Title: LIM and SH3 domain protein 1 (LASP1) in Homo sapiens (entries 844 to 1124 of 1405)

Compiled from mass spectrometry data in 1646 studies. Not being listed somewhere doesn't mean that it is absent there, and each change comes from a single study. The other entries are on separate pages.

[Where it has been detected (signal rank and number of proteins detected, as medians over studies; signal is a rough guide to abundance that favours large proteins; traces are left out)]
iris	rank 1300 of 2800 (1 study)
differentiated neural progenitor cells	rank 1900 of 5900 (1 study)
NCI-H929 cells	rank 2300 of 8500 (1 study)
right atrial appendage	rank 1600 of 3900 (1 study)
LN-229 cells	rank 1400 of 2900 (1 study)
myospheres	rank 1300 of 2500 (1 study)
OCI-Ly1 cells	rank 2300 of 7900 (1 study)
DKFZ-BT40 cells	rank 1900 of 5600 (1 study)
anterior lens capsule	rank 1900 of 5500 (1 study)
medulla oblongata	rank 1400 of 2900 (1 study)
HCC1937 cells	rank 1700 of 4100 (1 study)
brainstem	rank 1700 of 4000 (1 study)
myocardium	rank 1500 of 2800 (1 study)
B-ALL cells	rank 1200 of 1800 (1 study)
sputum	rank 1300 of 2200 (2 studies)
SK-N-BE(2) cells (Homo sapiens with Human alphaherpesvirus 3)	rank 2100 of 5600 (1 study)
N/TERT-1 keratinocytes	rank 2300 of 6900 (1 study)
A673 cells	rank 2100 of 5900 (2 studies, 1300 to 3000)
MDA-MB-435 cells	rank 1300 of 2000 (1 study)
BJ fibroblasts	rank 1400 of 2500 (1 study)
PeTa cells	rank 1800 of 3700 (1 study)
SCC-25 cells	rank 1700 of 3300 (1 study)
right ventricle myocardium	rank 1600 of 2600 (1 study)
dental plaque (microbial community with Homo sapiens)	rank 1500 of 2500 (1 study)
WaGa cells (Homo sapiens with Merkel cell polyomavirus)	rank 2000 of 4200 (1 study)
VM-Cub-1 cells	rank 1500 of 2400 (1 study)
anus	rank 1600 of 2600 (1 study)
diffuse intrinsic pontine glioma cells	rank 1900 of 3300 (1 study)
HD-MB03 cells	rank 2200 of 4300 (2 studies, 890 to 3400)
OV231 cells	rank 2800 of 7200 (1 study)
HFF cells infected with parasites (Toxoplasma gondii with Homo sapiens)	rank 2200 of 4000 (1 study)
451Lu cells	rank 2200 of 4000 (1 study)
Purkinje cells	rank 2000 of 3400 (1 study)
soleus muscle	rank 2500 of 4700 (2 studies, 1300 to 3700)
MDA-MB-415 cells	rank 2400 of 4000 (1 study)
organotypic epidermis	rank 3100 of 6700 (1 study)
intracellular in epithelial cells (Pseudomonas aeruginosa with Homo sapiens)	rank 2700 of 4200 (1 study)
HEK293T cells (Homo sapiens with Severe acute respiratory syndrome coronavirus 2)	rank 3100 of 5200 (1 study)
MKL-1 cells (Homo sapiens with Merkel cell polyomavirus)	rank 2700 of 3900 (1 study)
LUHMES cells	rank 3100 of 4700 (2 studies, 2600 to 3600)
sperm	rank 3300 of 5000 (1 study)
VCaP cells	rank 4300 of 7100 (1 study)
D283 Med cells	rank 6000 of 9600 (1 study)

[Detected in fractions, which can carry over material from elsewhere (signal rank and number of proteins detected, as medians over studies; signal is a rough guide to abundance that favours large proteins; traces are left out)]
stomach, ultrafiltrate below 10 kDa	rank 19 of 1700 (1 study)
stomach, ultrafiltrate fraction (<10 kDa)	rank 12 of 410 (1 study)
IMR-90 cells, soluble fraction	rank 69 of 7100 (1 study)
foreskin fibroblasts, cytoplasm	rank 91 of 5900 (1 study)
MDA-MB-231 cells, cytosol	rank 78 of 4200 (1 study)
fibroblasts, cytosol	rank 110 of 6100 (1 study)
endothelial cell-pericyte junctions, cell-cell junctions	rank 39 of 630 (1 study)
blood serum, peptide fraction	rank 19 of 140 (1 study)
Jurkat cells, extracellular vesicles	rank 110 of 4600 (1 study)
IMR-90 cells, insoluble fraction	rank 140 of 7300 (1 study)
fibroblasts, cytosol (Homo sapiens with Murine respirovirus)	rank 120 of 5900 (1 study)
cancer-associated myofibroblasts, culture medium	rank 59 of 1000 (1 study)
pancreatic stellate cells, culture medium	rank 99 of 2100 (1 study)
engineered vascular tissue, ECM-enriched extract (guanidine)	rank 210 of 7800 (1 study)
colorectal cancer cell lines, culture medium	rank 160 of 4100 (1 study)
aorta, anion exchange early peak	rank 94 of 1200 (1 study)
platelets, secretome	rank 120 of 1900 (1 study)
engineered vascular tissue, soluble extract	rank 260 of 8100 (1 study)
A549 cells, early endosomes (Homo sapiens with Influenza A virus)	rank 260 of 7400 (1 study)
SW1573 cells, culture medium	rank 95 of 970 (1 study)
circulating angiogenic cells, culture medium	rank 110 of 1100 (1 study)
cancer-associated fibroblasts, culture medium	rank 220 of 4100 (1 study)
hippocampus, lysis buffer extract	rank 220 of 4300 (1 study)
WI-26 fibroblasts, culture medium	rank 150 of 2000 (1 study)
neutrophils, cytosol	rank 110 of 980 (2 studies, 95 to 120)
iPSC-derived cardiac fibroblast matrix, decellularized extracellular matrix	rank 260 of 5700 (1 study)
H1650 cells, culture medium	rank 94 of 730 (1 study)
H2228 cells, culture medium	rank 130 of 1300 (1 study)
Huh7 cells, cytoplasm	rank 270 of 5700 (1 study)
wound fluid, peptide fraction (<30 kDa filtrate)	rank 100 of 840 (1 study)
H1703 cells, culture medium	rank 120 of 1100 (1 study)
A549 cells, culture medium	rank 200 of 2900 (2 studies, 140 to 250)
MDA-MB-231 cells, membranes	rank 250 of 4300 (1 study)
THP-1 macrophages, culture medium	rank 120 of 970 (3 studies, 120 to 250)
fibroblasts, culture medium	rank 79 of 400 (1 study)
BEAS-2B cells, cytoplasm	rank 250 of 3800 (1 study)
MDA-MB-231 cells, culture medium	rank 210 of 2300 (4 studies, 130 to 480)
brain microvascular endothelial cells, culture medium	rank 180 of 1700 (1 study)
pancreatic cancer cell lines, culture medium	rank 280 of 4100 (1 study)
HNSCC cell lines, culture medium	rank 240 of 3000 (1 study)
SW480 cells, culture medium	rank 270 of 3700 (2 studies, 230 to 300)
myotubes, culture medium	rank 220 of 2500 (1 study)
aorta, anion exchange late peak	rank 160 of 1200 (1 study)
placenta, extracellular matrix	rank 150 of 1100 (1 study)
fibroblasts, mitochondria-enriched membranes	rank 260 of 3100 (1 study)
podocytes, integrin adhesion complexes	rank 79 of 280 (1 study)
stem cells from human exfoliated deciduous teeth, culture medium	rank 220 of 2100 (1 study)
breast cancer cell lines, culture medium	rank 180 of 1500 (1 study)
RPE1 cells, DNA-protein cross-links	rank 230 of 2200 (1 study)
neutrophils, neutrophil extracellular traps	rank 120 of 640 (1 study)
BEAS-2B cells, nucleus	rank 300 of 3600 (1 study)
glioblastoma cells, culture medium	rank 260 of 2400 (1 study)
monocyte-derived macrophages, culture medium	rank 170 of 930 (1 study)
retina, lysis buffer extract	rank 370 of 4400 (1 study)
umbilical vein endothelial cells, mitochondria (Homo sapiens with Acinetobacter baumannii)	rank 280 of 2600 (1 study)
pancreatic stellate cells, cell surface	rank 240 of 1800 (1 study)
cerebral cortex, microvessels	rank 440 of 6100 (1 study)
LS1034 cells, culture medium	rank 430 of 5700 (1 study)
Huh7 cells, culture medium	rank 220 of 1400 (1 study)
bronchoalveolar lavage fluid, depleted of abundant proteins	rank 240 of 1700 (1 study)
lung cancer cell lines, culture medium	rank 380 of 4100 (1 study)
aorta, whole extract	rank 210 of 1200 (1 study)
pancreatic ductal adenocarcinoma cells, secretome	rank 340 of 3100 (1 study)
A549 cells, late endosomes (Homo sapiens with Influenza A virus)	rank 520 of 7200 (1 study)
hippocampus, RIPA buffer extract	rank 400 of 4200 (1 study)
U2OS cells, nucleus	rank 350 of 3100 (1 study)
THP-1 cells, culture medium	rank 280 of 2000 (1 study)
activated naive B cells, cytoplasm	rank 150 of 560 (1 study)
H1975 cells, culture medium	rank 220 of 1200 (1 study)
HaCaT cells, culture medium	rank 230 of 1300 (1 study)
appendix, lysosome-enriched fraction	rank 300 of 2100 (1 study)
monocyte-derived macrophages, cell surface	rank 200 of 890 (1 study)
nasal epithelial cells, mucus	rank 420 of 4000 (1 study)
HUVEC, culture medium	rank 370 of 3100 (1 study)
HS-5 cells, culture medium	rank 290 of 1900 (1 study)
MEG-01 cells, secretome	rank 330 of 2300 (1 study)
iPSC-derived motor neurons, synaptosomes	rank 400 of 3300 (1 study)
ASC52telo cells, extracellular vesicles	rank 420 of 3700 (1 study)
brain, total lysate	rank 230 of 1100 (1 study)
HepG2 cells, culture medium	rank 240 of 1100 (1 study)
iPSC-derived astrocytes, culture medium	rank 400 of 3100 (1 study)
SUIT-2 cells, culture medium	rank 310 of 1900 (1 study)
AsPC-1 cells, culture medium	rank 260 of 1300 (1 study)
bronchial epithelial cells, mucus	rank 450 of 4000 (1 study)
blood plasma, depleted of abundant proteins	rank 400 of 3000 (3 studies, 350 to 800)
HFFF-TERT fibroblasts, cell surface	rank 310 of 1900 (2 studies, 260 to 360)
16HBE14o- cells, extracellular vesicles	rank 250 of 1200 (1 study)
liver, low-speed pellet	rank 440 of 3600 (1 study)
bone marrow mesenchymal stem cells, culture medium	rank 220 of 870 (1 study)
MHCC97L cells, culture medium	rank 250 of 1100 (1 study)
K562 cells, NP-40-soluble fraction	rank 550 of 5400 (1 study)
16HBE14o- cells, microvesicles	rank 460 of 3800 (1 study)
amniotic fluid, extracellular vesicles	rank 440 of 3400 (3 studies, 330 to 720)
bone marrow mesenchymal stromal cells, culture medium	rank 330 of 1900 (1 study)
breast cancer bone metastatic cells, Dact1 condensates	rank 250 of 1100 (1 study)
regulatory T cells, extracellular vesicles	rank 220 of 840 (1 study)
blood plasma, extracellular vesicles	rank 350 of 2000 (2 studies, 320 to 380)
hippocampus, extracellular vesicles	rank 230 of 870 (1 study)
H522 cells, culture medium	rank 280 of 1300 (1 study)
brain, sarkosyl-insoluble fraction	rank 400 of 2500 (1 study)
induced pluripotent stem cells, mitochondria-enriched membranes	rank 460 of 3300 (1 study)
SW480 cells, extracellular vesicles	rank 330 of 1600 (2 studies, 140 to 520)
keratinocytes, culture medium	rank 330 of 1600 (1 study)
BJ fibroblasts, protein aggregates	rank 320 of 1500 (1 study)
hemodialysis filter membrane eluate, eluate	rank 260 of 1000 (1 study)
brain microvascular endothelial cells, extracellular vesicles	rank 440 of 2900 (1 study)
HT-29 cells, culture medium	rank 380 of 2200 (1 study)
frontal cortex, aggregate-depleted supernatant	rank 320 of 1500 (1 study)
CD4+ T cells, extracellular vesicles	rank 260 of 1000 (1 study)
3D bone model, culture medium	rank 400 of 2300 (1 study)
MDA-MB-231 cells, extracellular vesicles	rank 380 of 2100 (2 studies, 190 to 580)
iPSC-derived cardiomyocytes, culture medium	rank 340 of 1500 (1 study)
U937 cells, culture medium	rank 400 of 2100 (1 study)
MIA PaCa-2 cells, soluble fraction	rank 390 of 2000 (1 study)
HCC4006 cells, culture medium	rank 260 of 850 (1 study)
PANC-1 cells, culture medium	rank 470 of 2800 (1 study)
pancreatic cancer cell lines, cell surface	rank 530 of 3600 (1 study)
HCT116 cells, cytoplasm	rank 500 of 3200 (1 study)
keratinocytes, integrin adhesion complexes	rank 340 of 1500 (1 study)
dental pulp stem cells, culture medium	rank 430 of 2300 (1 study)
vascular smooth muscle cells, extracellular vesicles	rank 560 of 3900 (1 study)
16HBE14o- cells, microvesicles (Homo sapiens with Mycobacteroides abscessus)	rank 630 of 4500 (1 study)
HEK293 cells, culture medium	rank 470 of 2500 (1 study)
fibroblasts, nucleus	rank 770 of 6600 (1 study)
fibroblasts, organelles (Homo sapiens with Murine respirovirus)	rank 780 of 6700 (1 study)
DOK cells, migrasomes	rank 460 of 2300 (1 study)
trophectoderm stem cells, extracellular vesicles	rank 460 of 2300 (1 study)
fibroblasts, organelles	rank 790 of 6700 (1 study)
HCT116 cells, membranes	rank 610 of 3800 (1 study)
HBEC34-KT cells, culture medium	rank 370 of 1400 (1 study)
MIA PaCa-2 cells, culture medium	rank 500 of 2600 (2 studies, 490 to 510)
virions (Human betaherpesvirus 5 with Homo sapiens)	rank 480 of 2300 (2 studies, 300 to 650)
ARPE-19 cells, early endosomes	rank 500 of 2600 (1 study)
SiHa cells, cytoplasm	rank 470 of 2200 (1 study)
frontal cortex, sarkosyl-insoluble fraction	rank 380 of 1400 (2 studies, 180 to 580)
iPSC-derived astrocytes, extracellular vesicles	rank 610 of 3600 (1 study)
lung, soluble fraction	rank 480 of 2300 (1 study)
mesenchymal stromal cells, extracellular vesicles	rank 480 of 2200 (1 study)
BxPC-3 cells, culture medium	rank 520 of 2600 (1 study)
aorta, heparin cation exchange peak	rank 450 of 1900 (1 study)
pancreatic cancer stem cells, culture medium	rank 390 of 1400 (1 study)
liver, RIPA-insoluble fraction	rank 410 of 1600 (1 study)
seminal plasma, extracellular vesicles	rank 510 of 2200 (1 study)
HCT116 cells, culture medium	rank 530 of 2400 (1 study)
pancreatic cancer cells, culture medium	rank 400 of 1300 (1 study)
fibroblasts, nucleus (Homo sapiens with Murine respirovirus)	rank 890 of 6600 (1 study)
retina, RIPA buffer extract	rank 740 of 4600 (1 study)
MOLM-13 cells, mitochondria	rank 500 of 2100 (1 study)
LoVo cells, culture medium	rank 510 of 2100 (1 study)
Caco-2 cells, culture medium	rank 510 of 2100 (2 studies, 430 to 590)
MCF10A cells, extracellular vesicles	rank 510 of 2100 (1 study)
white matter, extracellular vesicles	rank 680 of 3500 (1 study)
HEK293F cells, cytosol	rank 620 of 2900 (1 study)
K562 cells, lysosomal insoluble fraction	rank 690 of 3600 (1 study)
KG-1a cells, SMA-resistant membranes	rank 600 of 2700 (1 study)
SU-DHL-5 cells, chromatin	rank 680 of 3400 (1 study)
HT-29 cells, extracellular vesicles	rank 570 of 2300 (1 study)
HF-TERT fibroblasts, cell surface (Homo sapiens with human cytomegalovirus)	rank 490 of 1700 (1 study)
adipocytes, mitochondria	rank 530 of 2000 (1 study)
KM12L4a cells, culture medium	rank 620 of 2700 (1 study)
HPDE cells, culture medium	rank 530 of 2000 (1 study)
HCT116 cells, nucleus	rank 720 of 3500 (1 study)
apoptotic bodies, extracellular vesicles	rank 580 of 2200 (1 study)
MOLM-14 cells, extracellular vesicles	rank 660 of 2800 (1 study)
iPSC-derived astrocytes, extracellular vesicles (Homo sapiens with JC polyomavirus)	rank 740 of 3600 (1 study)
HEK293F cells, nucleus	rank 890 of 5100 (1 study)
HIPEC cells, extracellular vesicles (Homo sapiens with Human betaherpesvirus 5)	rank 590 of 2300 (1 study)
fetal cortex cerebroids, cellular CHAPS-soluble fraction	rank 670 of 2700 (1 study)
naive pluripotent stem cells, chromatin	rank 980 of 5600 (1 study)
urine, extracellular vesicles	rank 680 of 2700 (3 studies, 440 to 770)
neuroblastoma xenograft, plasma membrane	rank 910 of 4400 (1 study)
colorectal cancer organoids, culture medium	rank 840 of 3700 (1 study)
HIPEC cells, extracellular vesicles	rank 660 of 2200 (1 study)
NCCIT cells, membranes	rank 820 of 3400 (1 study)
virions (Zaire ebolavirus with Homo sapiens)	rank 850 of 3300 (1 study)
LAPC-4 cells, extracellular vesicles	rank 1100 of 5600 (1 study)
cerebral cortex, synaptoneurosomes	rank 1100 of 5400 (1 study)
MCF7 cells, extracellular vesicles	rank 770 of 2600 (1 study)
HEK293F cells, cytoplasm	rank 1100 of 5700 (1 study)
NCI-H358 cells in decellularized lung scaffold, extracellular matrix extract (Homo sapiens with Rattus norvegicus)	rank 860 of 3000 (1 study)
glioblastoma cells, mitochondria-associated membranes	rank 1400 of 7500 (1 study)
plasma cells, cell surface	rank 990 of 3500 (1 study)
angular gyrus, sarkosyl-insoluble fraction	rank 1500 of 7500 (1 study)
foreskin fibroblasts, nucleus	rank 1200 of 4500 (1 study)
U2OS cells, mitochondria-enriched membranes	rank 1100 of 3900 (1 study)
BLaER1 cells, chromatin	rank 1300 of 4800 (1 study)
spinal cord, synaptoneurosomes	rank 1400 of 5500 (1 study)
metastatic melanoma tissue, extracellular vesicles	rank 1600 of 6000 (1 study)
NGP cells, plasma membrane	rank 1500 of 5500 (1 study)

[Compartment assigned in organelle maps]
cytoplasm	MRC-5 cells, fibroblasts, liver, HCT116 cells
cytosol	HEK293 cells, SGBS adipocytes, SGBS preadipocytes, HaCaT cells, A549 cells

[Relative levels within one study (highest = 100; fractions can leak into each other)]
kidney cancer cell lines 100, haematopoietic and lymphoid cancer cell lines 63, pleura cancer cell lines 60, large intestine cancer cell lines 55, down to prostate cancer cell lines 27
HCC1937 cells 100, HCC1954 cells 96, HCC70 cells 70, HCC1569 cells 57, down to LCC2 cells 36
BT-20 cells 100, T47D cells 96, MDA-MB-157 cells 90, HCC1419 cells 89, down to MCF7 cells 52
HCC1937 cells 100, MDA-MB-231 cells 89, MDA-MB-453 cells 51, MDA-MB-468 cells 51, down to HCC2157 cells 41
foreskin fibroblasts 100, induced pluripotent stem cells 46, embryoid bodies 37
HT-29 cells 100, induced pluripotent stem cells 46, RKO cells 39
foreskin fibroblasts 100, embryonic stem cells 43, embryoid bodies 41
foreskin fibroblasts 100, embryoid bodies 80, embryonic stem cells 54
NB4 cells 100, OCI-AML3 cells 84, UT-7 cells 83, THP-1 cells 81, down to HEL92.1.7 cells 22
RPMI-7951 cells 100, SK-MEL-3 cells 98, G-361 cells 64, SH-4 cells 52, down to SK-MEL-1 cells 34
TALL-104 cells 100, CCRF-HSB-2 cells 48, COG-LL-394h cells 47, COG-LL-332h cells 43, down to 697 cells 18
SU.86.86 cells 100, TT cells 41, COR-L24 cells 36, KYSE-270 cells 22
PL45 cells 100, AsPC-1 cells 67, MIA PaCa-2 cells 26, Hs 766T cells 24
HFE cells 100, NUGC cells 82, MKN cells 40
iPSC-derived endothelial cells 100, HUVEC 82, induced pluripotent stem cells 11
CAL-33 cells 100, SK-N-AS cells 57, Jurkat cells 36, HEK293T cells 10
U2OS cells 100, RPE1 cells 80, HCT116 cells 46, HEK293T cells 9
HuH-1 cells 100, SNU-387 cells 81, Huh7 cells 74, Hep3B cells 73, down to HuH-6 cells 30
A431 cells 100, NCI-H2030 cells 92, BLM cells 54, LPS141 cells 51, down to SK-MEL-2 cells 23
colorectal cancer cell lines culture medium 100, cancer-associated fibroblasts culture medium 87, pancreatic cancer cell lines culture medium 71, lung cancer cell lines culture medium 52
Panc 10.05 cells 100, SW1990 cells 66, AsPC-1 cells 44, HPAC cells 33, down to PANC-1 cells 17
A549 cells 100, U2OS cells 77, GAMG cells 58, HepG2 cells 33, down to LNCaP cells 4
HuH-1 cells 100, PH5CM-LTb1 cells 93, PH5CH-LTm cells 86, SNU-387 cells 80, down to Huh-6 cells 29
GIN8 cells 100, GIN31 cells 95, GIN28 cells 69, astrocytes 36
pancreatic stellate cells 100, PANC-1 and stellate cell co-culture 35, PANC-1 cells 19
pancreatic stellate cells 100, PANC-1 and stellate cell co-culture 31, PANC-1 cells 19
SK-OV-3 cells 100, KURAMOCHI cells 64, JHOC-5 cells 56, IGROV1 cells 38, down to A2780 cells 6
fractions of neural stem cells: cytosol 100, whole 84, nucleus 32
MDA-MB-231 cells 100, BT-549 cells 20, MCF10A cells 20
fractions of aorta: anion exchange early peak 100, anion exchange late peak 33, whole extract 21
fractions of aorta: anion exchange late peak 100, whole extract 52, heparin cation exchange peak 22

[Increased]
BRAF inhibitor-resistant vs sensitive A375 cells [human A375 melanoma cells]: 2.4-fold (n=3)
SARS-CoV-2 infection (24 h) vs uninfected [human A549-ACE2 cells]: 1.4-fold (n=2)
doxycycline-induced EWSR1-FLI1 knockdown vs untreated [human A673 Ewing sarcoma cells with doxycycline-inducible EWSR1-FLI1 shRNA]: 3.7-fold (n=3)
TGS1 knockdown vs control shRNA [human acute myeloid leukaemia cells]: 1.8-fold (n=3)
osteogenic induction for 14 days vs growth medium (day 0), mock control cells [human ASC/TERT1 adipose-derived mesenchymal stem cells carrying an empty vector]: 1.9-fold (n=3)
osteogenic induction for 14 days vs growth medium (day 0), control shRNA cells [human ASC/TERT1 adipose-derived mesenchymal stem cells carrying a control shRNA vector]: 1.7-fold (n=3)
24 h after induction vs uninduced, both DMSO vehicle [chromatin fraction of human BLaER1 cells]: 2.7-fold (n=3)
activated platelet-rich plasma vs platelet-poor plasma [blood plasma fractions of elderly patients after depletion of abundant proteins]: 37-fold (n=32)
triple-negative breast tumor vs matched adjacent non-tumor tissue [surgically resected breast tissue from patients with triple-negative breast cancer]: 1.7-fold (n=9)
RS-35d (20 µM, 24 h) vs DMSO vehicle [human BxPC-3 pancreatic ductal adenocarcinoma cells]: 2.1-fold (n=3)
SARS-CoV-2 infection (24 h) vs mock [human Calu-3 cells]: 2.8-fold (n=3)
hESC-macrophage engraftment vs no macrophages, day 3 [engineered cardiac microtissues from human embryonic stem cell-derived cardiomyocytes and fibroblasts]: 1.9-fold (n=7)
hESC-macrophage engraftment vs no macrophages, day 14 [engineered cardiac microtissues from human embryonic stem cell-derived cardiomyocytes and fibroblasts]: 2.5-fold (n=9)
TWS119 (7 µmol/L) vs DMSO [chronically stimulated human primary CD8+ T cells expanded in culture]: 1.5-fold (n=3)
day 70 vs day 0 of differentiation [human cerebral organoids derived from stem cells]: 1.3-fold (n=4)
day 120 vs day 0 of differentiation [human cerebral organoids derived from stem cells]: 1.5-fold (n=4)